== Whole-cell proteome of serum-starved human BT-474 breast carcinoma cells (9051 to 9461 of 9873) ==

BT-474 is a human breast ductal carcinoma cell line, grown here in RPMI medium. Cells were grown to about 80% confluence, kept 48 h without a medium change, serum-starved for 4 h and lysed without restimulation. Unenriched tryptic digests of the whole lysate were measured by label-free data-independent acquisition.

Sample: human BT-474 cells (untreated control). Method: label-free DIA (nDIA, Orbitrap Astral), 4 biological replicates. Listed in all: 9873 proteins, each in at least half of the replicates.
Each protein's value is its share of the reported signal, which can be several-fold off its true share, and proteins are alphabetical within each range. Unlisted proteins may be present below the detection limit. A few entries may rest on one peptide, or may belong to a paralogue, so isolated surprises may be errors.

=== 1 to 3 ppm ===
* AADAT, Kynurenine/alpha-aminoadipate aminotransferase, mitochondrial
* ABHD18, Protein ABHD18
* ACKR3, Atypical chemokine receptor 3
* AFF3, AF4/FMR2 family member 3
* AGO4, Protein argonaute-4
* ALPK1, Alpha-protein kinase 1
* ANAPC13, Anaphase-promoting complex subunit 13
* ANKDD1A, Ankyrin repeat and death domain-containing protein 1A
* ANKS3, Ankyrin repeat and SAM domain-containing protein 3
* ANOS1, Anosmin-1
* APBA3, Amyloid-beta A4 precursor protein-binding family A member 3
* ARAP2, Arf-GAP with Rho-GAP domain, ANK repeat and PH domain-containing protein 2
* ARHGAP19, Rho GTPase-activating protein 19
* ARHGEF3, Rho guanine nucleotide exchange factor 3
* ARL13B, ADP-ribosylation factor-like protein 13B
* ARL16, ADP-ribosylation factor-like protein 16
* ASAP3, Arf-GAP with SH3 domain, ANK repeat and PH domain-containing protein 3
* ASB7, Ankyrin repeat and SOCS box protein 7
* ASTN2, Astrotactin-2
* ATG4D, Cysteine protease ATG4D
* ATMIN, ATM interactor
* ATP6V1E2, V-type proton ATPase subunit E 2
* ATP8A1, Phospholipid-transporting ATPase IA
* ATXN7, Ataxin-7
* ATXN7L1, Ataxin-7-like protein 1
* ATXN7L3, Ataxin-7-like protein 3
* B3GALT4, Beta-1,3-galactosyltransferase 4
* BBS4, BBSome complex member BBS4
* BBS7, BBSome complex member BBS7
* BBS9, Protein PTHB1
* BIK, Bcl-2-interacting killer
* BMAL1, Basic helix-loop-helix ARNT-like protein 1
* BRF2, Transcription factor IIIB 50 kDa subunit
* BTBD7, BTB/POZ domain-containing protein 7
* C1orf21, Uncharacterized protein C1orf21
* C5orf34, Uncharacterized protein C5orf34
* CADM2, Cell adhesion molecule 2
* CBLN2, Cerebellin-2
* CCDC183, Coiled-coil domain-containing protein 183
* CCDC187, Coiled-coil domain-containing protein 187
* CCHCR1, Coiled-coil alpha-helical rod protein 1
* CCNF, Cyclin-F
* CDC42EP3, Cdc42 effector protein 3
* CDKL5, Cyclin-dependent kinase-like 5
* CDNF, Cerebral dopamine neurotrophic factor
* CDT1, DNA replication factor Cdt1
* CENPW, Centromere protein W
* CEP83, Centrosomal protein of 83 kDa
* CEP89, Centrosomal protein of 89 kDa
* CERK, Ceramide kinase
* CHRM1, Muscarinic acetylcholine receptor M1
* CHST3, Carbohydrate sulfotransferase 3
* CINP, Cyclin-dependent kinase 2-interacting protein
* CMC4, Cx9C motif-containing protein 4
* CNKSR3, Connector enhancer of kinase suppressor of ras 3
* CNTNAP2, Contactin-associated protein-like 2
* CNTROB, Centrobin
* COL14A1, Collagen alpha-1(XIV) chain
* COL1A2, Collagen alpha-2(I) chain
* COX10, Protoheme IX farnesyltransferase, mitochondrial
* CPAMD8, C3 and PZP-like alpha-2-macroglobulin domain-containing protein 8
* CPLANE1, Ciliogenesis and planar polarity effector 1
* CPLX1, Complexin-1
* CSMD3, CUB and sushi domain-containing protein 3
* DGCR6, Protein DGCR6
* DGCR6L, Protein DGCR6L
* DIPK1B, Divergent protein kinase domain 1B
* DMD, Dystrophin
* DNAAF9, Dynein axonemal assembly factor 9
* DNAH11, Dynein axonemal heavy chain 11
* DNAJC4, DnaJ homolog subfamily C member 4
* DUS4L, tRNA-dihydrouridine(20a/20b) synthase [NAD(P)+]-like
* DUSP10, Dual specificity protein phosphatase 10
* DYNC2LI1, Cytoplasmic dynein 2 light intermediate chain 1
* E2F8, Transcription factor E2F8
* EDARADD, Ectodysplasin-A receptor-associated adapter protein
* EEIG2, EEIG family member 2
* EGFL7, Epidermal growth factor-like protein 7
* EGLN2, Prolyl hydroxylase EGLN2
* ELOF1, Transcription elongation factor 1 homolog
* ELOVL2, Very long chain fatty acid elongase 2
* ELOVL6, Very long chain fatty acid elongase 6
* ENC1, Ectoderm-neural cortex protein 1
* ENPP5, Ectonucleotide pyrophosphatase/phosphodiesterase family member 5
* EPSTI1, Epithelial-stromal interaction protein 1
* ESRRG, Estrogen-related receptor gamma
* EXD3, Exonuclease mut-7 homolog
* EXO5, Exonuclease V
* FAAP20, Fanconi anemia core complex-associated protein 20
* FAM199X, Protein FAM199X
* FAM200C, Protein FAM200C
* FANCL, E3 ubiquitin-protein ligase FANCL
* FAT3, Protocadherin Fat 3
* FBXL14, F-box/LRR-repeat protein 14
* FBXL4, F-box/LRR-repeat protein 4
* FBXW10, F-box/WD repeat-containing protein 10
* FEM1A, Protein fem-1 homolog A
* FER, Tyrosine-protein kinase Fer
* FIGN, Fidgetin
* FLVCR2, Choline/ethanolamine transporter FLVCR2
* FOXO6, Forkhead box protein O6
* GARNL3, GTPase-activating Rap/Ran-GAP domain-like protein 3
* GMCL1, Germ cell-less protein-like 1
* GMFG, Glia maturation factor gamma
* GNB5, Guanine nucleotide-binding protein subunit beta-5
* GNMT, Glycine N-methyltransferase
* GPANK1, G patch domain and ankyrin repeat-containing protein 1
* GPC4, Glypican-4
* GPRASP2, G-protein coupled receptor-associated sorting protein 2
* GPSM2, G-protein-signaling modulator 2
* GRTP1, Growth hormone-regulated TBC protein 1
* GTDC1, tRNA-queuosine alpha-mannosyltransferase
* GUCD1, Protein GUCD1
* H2BC5, Histone H2B type 1-D
* HABP4, Intracellular hyaluronan-binding protein 4
* HAGHL, Hydroxyacylglutathione hydrolase-like protein
* HBP1, HMG box-containing protein 1
* HEMK1, MTRF1L release factor glutamine methyltransferase
* HEXIM2, Protein HEXIM2
* HHAT, Protein-cysteine N-palmitoyltransferase HHAT
* HMSD, Serpin-like protein HMSD
* HOXC13, Homeobox protein Hox-C13
* HPS4, BLOC-3 complex member HPS4
* HROB, Homologous recombination OB-fold protein
* HSD17B2, 17-beta-hydroxysteroid dehydrogenase type 2
* HSPA12B, Heat shock 70 kDa protein 12B
* HYAL2, Hyaluronidase-2
* ID2, DNA-binding protein inhibitor ID-2
* IDNK, Probable gluconokinase
* IFFO2, Intermediate filament family orphan 2
* IFT88, Intraflagellar transport protein 88 homolog
* IL17RE, Interleukin-17 receptor E
* INHBB, Inhibin beta B chain
* INO80D, INO80 complex subunit D
* INSIG1, Insulin-induced gene 1 protein
* JOSD1, Josephin-1
* JOSD2, Josephin-2
* KATNAL1, Katanin p60 ATPase-containing subunit A-like 1
* KCTD2, BTB/POZ domain-containing protein KCTD2
* KCTD20, BTB/POZ domain-containing protein KCTD20
* KDM7A, Lysine-specific demethylase 7A
* KIAA0232, Uncharacterized protein KIAA0232
* KIAA0753, Protein moonraker
* KICS2, KICSTOR subunit 2
* KIF26A, Kinesin-like protein KIF26A
* KLF12, Krueppel-like factor 12
* KLHDC9, Kelch domain-containing protein 9
* KLHL13, Kelch-like protein 13
* KPNA7, Importin subunit alpha-8
* KRBA1, Protein KRBA1
* KRT5, Keratin, type II cytoskeletal 5
* LCORL, Ligand-dependent nuclear receptor corepressor-like protein
* LINS1, Protein Lines homolog 1
* LMO4, LIM domain transcription factor LMO4
* LPXN, Leupaxin
* LRIG2, Leucine-rich repeats and immunoglobulin-like domains protein 2
* LRP6, Low-density lipoprotein receptor-related protein 6
* LRRC28, Leucine-rich repeat-containing protein 28
* LURAP1L, Leucine rich adaptor protein 1-like
* LYPD3, Ly6/PLAUR domain-containing protein 3
* LYSMD3, LysM and putative peptidoglycan-binding domain-containing protein 3
* MACROD2, ADP-ribose glycohydrolase MACROD2
* MAEL, Protein maelstrom homolog
* MAN1C1, Mannosyl-oligosaccharide 1,2-alpha-mannosidase IC
* MANSC1, MANSC domain-containing protein 1
* MAPK6, Mitogen-activated protein kinase 6
* MARK4, MAP/microtubule affinity-regulating kinase 4
* MCPH1, Microcephalin
* MDM4, Protein Mdm4
* MEF2A, Myocyte-specific enhancer factor 2A
* METTL22, Methyltransferase-like protein 22
* METTL25, Probable methyltransferase-like protein 25
* MFSD1, Lysosomal dipeptide transporter MFSD1
* MFSD8, Major facilitator superfamily domain-containing protein 8
* MIER2, Mesoderm induction early response protein 2
* MIIP, Migration and invasion-inhibitory protein
* MKNK2, MAP kinase-interacting serine/threonine-protein kinase 2
* MPHOSPH9, M-phase phosphoprotein 9
* MSANTD4, Myb/SANT-like DNA-binding domain-containing protein 4
* MSANTD7, Myb/SANT-like DNA-binding domain-containing protein 7
* MTERF2, Transcription termination factor 2, mitochondrial
* MTHFD2L, Bifunctional methylenetetrahydrofolate dehydrogenase/cyclohydrolase 2, mitochondrial
* MTSS1, Protein MTSS 1
* MYBL1, Myb-related protein A
* MYPOP, Myb-related transcription factor, partner of profilin
* N4BP2L2, NEDD4-binding protein 2-like 2
* NAGPA, N-acetylglucosamine-1-phosphodiester alpha-N-acetylglucosaminidase
* NCKAP1L, Nck-associated protein 1-like
* NDEL1, Nuclear distribution protein nudE-like 1
* NEDD9, Enhancer of filamentation 1
* NEK8, Serine/threonine-protein kinase Nek8
* NHS, Actin remodeling regulator NHS
* NPDC1, Neural proliferation differentiation and control protein 1
* NPNT, Nephronectin
* NPTXR, Neuronal pentraxin receptor
* NPY1R, Neuropeptide Y receptor type 1
* NR1D2, Nuclear receptor subfamily 1 group D member 2
* NRGN, Neurogranin
* NRSN2, Neurensin-2
* NUAK2, NUAK family SNF1-like kinase 2
* NUPR1, Nuclear protein 1
* ODC1, Ornithine decarboxylase
* OR52K2, Olfactory receptor 52K2
* OTX1, Homeobox protein OTX1
* OVOL1, Putative transcription factor Ovo-like 1
* PCDHGA11, Protocadherin gamma-A11
* PCLO, Protein piccolo
* PCNX1, Pecanex-like protein 1
* PDE7A, High affinity 3',5'-cyclic-AMP phosphodiesterase 7A
* PDIK1L, Serine/threonine-protein kinase PDIK1L
* PEMT, Phosphatidylethanolamine N-methyltransferase
* PGBD5, PiggyBac transposable element-derived protein 5
* PHLDA1, Pleckstrin homology-like domain family A member 1
* PITX1, Pituitary homeobox 1
* PITX2, Pituitary homeobox 2
* PJA1, E3 ubiquitin-protein ligase Praja-1
* PJA2, E3 ubiquitin-protein ligase Praja-2
* PKDREJ, Polycystin family receptor for egg jelly
* PLA2G2A, Phospholipase A2, membrane associated
* PLEK, Pleckstrin
* PLPP3, Phospholipid phosphatase 3
* PLPPR2, Phospholipid phosphatase-related protein type 2
* PMS2CL, Protein PMS2CL
* PODXL2, Podocalyxin-like protein 2
* POTEI, POTE ankyrin domain family member I
* PPM1E, Protein phosphatase 1E
* PPP1R14C, Protein phosphatase 1 regulatory subunit 14C
* PPP1R3B, Protein phosphatase 1 regulatory subunit 3B
* PRDM16, Histone-lysine N-methyltransferase PRDM16
* PRDM4, PR domain zinc finger protein 4
* PRELID3B, PRELI domain containing protein 3B
* PRPH, Peripherin
* PRUNE2, Protein prune homolog 2
* PSENEN, Gamma-secretase subunit PEN-2
* PSRC1, Proline/serine-rich coiled-coil protein 1
* PWWP3B, PWWP domain-containing DNA repair factor 3B
* PYURF, Protein preY, mitochondrial
* RAD51D, DNA repair protein RAD51 homolog 4
* RAD52, DNA repair protein RAD52 homolog
* RASGRP3, Ras guanyl-releasing protein 3
* RETREG1, Reticulophagy regulator 1
* RFFL, E3 ubiquitin-protein ligase rififylin
* RFNG, Beta-1,3-N-acetylglucosaminyltransferase radical fringe
* RFXANK, DNA-binding protein RFXANK
* RGPD2, RANBP2-like and GRIP domain-containing protein 2
* RGPD5, RANBP2-like and GRIP domain-containing protein 5/6
* RGS20, Regulator of G-protein signaling 20
* RHOBTB1, Rho-related BTB domain-containing protein 1
* RHOBTB2, Rho-related BTB domain-containing protein 2
* RIMS1, Regulating synaptic membrane exocytosis protein 1
* RNF11, RING finger protein 11
* RNF138, E3 ubiquitin-protein ligase RNF138
* RNF146, E3 ubiquitin-protein ligase RNF146
* RNF187, E3 ubiquitin-protein ligase RNF187
* RNF19A, E3 ubiquitin-protein ligase RNF19A
* RNF19B, E3 ubiquitin-protein ligase RNF19B
* RNF6, E3 ubiquitin-protein ligase RNF6
* RPEL1, Ribulose-phosphate 3-epimerase-like protein 1
* RPUSD1, RNA pseudouridylate synthase domain-containing protein 1
* RTL10, Protein Bop
* RUBCN, Run domain Beclin-1-interacting and cysteine-rich domain-containing protein
* SAMD13, Sterile alpha motif domain-containing protein 13
* SAMD4A, Protein Smaug homolog 1
* SATB1, DNA-binding protein SATB1
* SCLT1, Sodium channel and clathrin linker 1
* SDK2, Protein sidekick-2
* SECTM1, Secreted and transmembrane protein 1
* SEMA5A, Semaphorin-5A
* SERAC1, Protein SERAC1
* SGMS2, Phosphatidylcholine:ceramide cholinephosphotransferase 2
* SH3BP5, SH3 domain-binding protein 5
* SIM2, Single-minded homolog 2
* SIPA1L2, Signal-induced proliferation-associated 1-like protein 2
* SLC10A3, P3 protein
* SLC10A7, Sodium/bile acid cotransporter 7
* SLC22A23, Solute carrier family 22 member 23
* SLC25A14, Brain mitochondrial carrier protein 1
* SLC25A33, Solute carrier family 25 member 33
* SLC25A38, Mitochondrial glycine transporter
* SLC39A9, Zinc transporter ZIP9
* SLC4A8, Electroneutral sodium bicarbonate exchanger 1
* SLC5A8, Sodium-coupled monocarboxylate transporter 1
* SLC7A6OS, Probable RNA polymerase II nuclear localization protein SLC7A6OS
* SNRNP25, U11/U12 small nuclear ribonucleoprotein 25 kDa protein
* SPIRE2, Protein spire homolog 2
* SPRTN, DNA-dependent metalloprotease SPRTN
* SPRY4, Protein sprouty homolog 4
* SS18L1, Calcium-responsive transactivator
* STK16, Serine/threonine-protein kinase 16
* STK32C, Serine/threonine-protein kinase 32C
* STK36, Serine/threonine-protein kinase 36
* TCEANC2, Transcription elongation factor A N-terminal and central domain-containing protein 2
* TCF4, Transcription factor 4
* TESK1, Dual specificity testis-specific protein kinase 1
* TGIF2, Homeobox protein TGIF2
* THAP3, THAP domain-containing protein 3
* TIGD5, Tigger transposable element-derived protein 5
* TINCR, Ubiquitin domain-containing protein TINCR
* TLNRD1, Talin rod domain-containing protein 1
* TM2D1, TM2 domain-containing protein 1
* TMEM120B, Transmembrane protein 120B
* TMEM131L, Transmembrane protein 131-like
* TMEM67, Meckelin
* TMEM9B, Transmembrane protein 9B
* TNFAIP8, Tumor necrosis factor alpha-induced protein 8
* TPCN2, Two pore channel protein 2
* TRAF3, TNF receptor-associated factor 3
* TRDMT1, tRNA (cytosine(38)-C(5))-methyltransferase
* TRIM39, E3 ubiquitin-protein ligase TRIM39
* TRIM41, E3 ubiquitin-protein ligase TRIM41
* TROAP, Tastin
* TSPAN4, Tetraspanin-4
* TTLL5, Tubulin polyglutamylase TTLL5
* TULP4, Tubby-related protein 4
* UCP2, Dicarboxylate carrier SLC25A8
* UGT2B17, UDP-glucuronosyltransferase 2B17
* USP35, Ubiquitin carboxyl-terminal hydrolase 35
* USP53, Ubiquitin carboxyl-terminal hydrolase 53
* VIPR1, Vasoactive intestinal polypeptide receptor 1
* VSIG10, V-set and immunoglobulin domain-containing protein 10
* VWA1, von Willebrand factor A domain-containing protein 1
* VWDE, von Willebrand factor D and EGF domain-containing protein
* WDR90, WD repeat-containing protein 90
* WHRN, Whirlin
* YDJC, Carbohydrate deacetylase
* ZBED3, Zinc finger BED domain-containing protein 3
* ZBTB24, Zinc finger and BTB domain-containing protein 24
* ZBTB37, Zinc finger and BTB domain-containing protein 37
* ZBTB45, Zinc finger and BTB domain-containing protein 45
* ZBTB48, Zinc finger and BTB domain-containing protein 48
* ZC3H12A, Endoribonuclease ZC3H12A
* ZCCHC14, Zinc finger CCHC domain-containing protein 14
* ZFAND3, AN1-type zinc finger protein 3
* ZFP1, Zinc finger protein 1 homolog
* ZFP90, Zinc finger protein 90 homolog
* ZFPM1, Zinc finger protein ZFPM1
* ZFX, Zinc finger X-chromosomal protein
* ZFYVE27, Protrudin
* ZMYM5, Zinc finger MYM-type protein 5
* ZNF100, Zinc finger protein 100
* ZNF107, Zinc finger protein 107
* ZNF134, Zinc finger protein 134
* ZNF142, Zinc finger protein 142
* ZNF160, Zinc finger protein 160
* ZNF175, Zinc finger protein 175
* ZNF184, Zinc finger protein 184
* ZNF189, Zinc finger protein 189
* ZNF224, Zinc finger protein 224
* ZNF227, Zinc finger protein 227
* ZNF236, Zinc finger protein 236
* ZNF254, Zinc finger protein 254
* ZNF282, Zinc finger protein 282
* ZNF302, Zinc finger protein 302
* ZNF317, Zinc finger protein 317
* ZNF319, Zinc finger protein 319
* ZNF32, Zinc finger protein 32
* ZNF320, Zinc finger protein 320
* ZNF331, Zinc finger protein 331
* ZNF335, Zinc finger protein 335
* ZNF34, Zinc finger protein 34
* ZNF341, Zinc finger protein 341
* ZNF350, Zinc finger protein 350
* ZNF354A, Zinc finger protein 354A
* ZNF408, Zinc finger protein 408
* ZNF419, Zinc finger protein 419
* ZNF430, Zinc finger protein 430
* ZNF433, Zinc finger protein 433
* ZNF446, Zinc finger protein 446
* ZNF460, Zinc finger protein 460
* ZNF490, Zinc finger protein 490
* ZNF513, Zinc finger protein 513
* ZNF518B, Zinc finger protein 518B
* ZNF529, Zinc finger protein 529
* ZNF544, Zinc finger protein 544
* ZNF548, Zinc finger protein 548
* ZNF57, Zinc finger protein 57
* ZNF580, Zinc finger protein 580
* ZNF581, Zinc finger protein 581
* ZNF589, Zinc finger protein 589
* ZNF595, Zinc finger protein 595
* ZNF606, Zinc finger protein 606
* ZNF611, Zinc finger protein 611
* ZNF613, Zinc finger protein 613
* ZNF614, Zinc finger protein 614
* ZNF616, Zinc finger protein 616
* ZNF623, Zinc finger protein 623
* ZNF625, Zinc finger protein 625
* ZNF639, Zinc finger protein 639
* ZNF664, Zinc finger protein 664
* ZNF689, Zinc finger protein 689
* ZNF692, Zinc finger protein 692
* ZNF700, Zinc finger protein 700
* ZNF701, Zinc finger protein 701
* ZNF71, Endothelial zinc finger protein induced by tumor necrosis factor alpha
* ZNF724, Zinc finger protein 724
* ZNF738, Zinc finger protein 738
* ZNF76, Zinc finger protein 76
* ZNF761, Zinc finger protein 761
* ZNF77, Zinc finger protein 77
* ZNF780A, Zinc finger protein 780A
* ZNF808, Zinc finger protein 808
* ZNF823, Zinc finger protein 823
* ZNF850, Zinc finger protein 850
* ZNF865, Zinc finger protein 865
* ZNG1B, Zinc-regulated GTPase metalloprotein activator 1B
* ZNG1C/ZNG1E, Zinc-regulated GTPase metalloprotein activator 1C
* ZNRF1, E3 ubiquitin-protein ligase ZNRF1
* ZSCAN2, Zinc finger and SCAN domain-containing protein 2
* ZSCAN29, Zinc finger and SCAN domain-containing protein 29
* ZSWIM1, Zinc finger SWIM domain-containing protein 1
* ZSWIM9, Uncharacterized protein ZSWIM9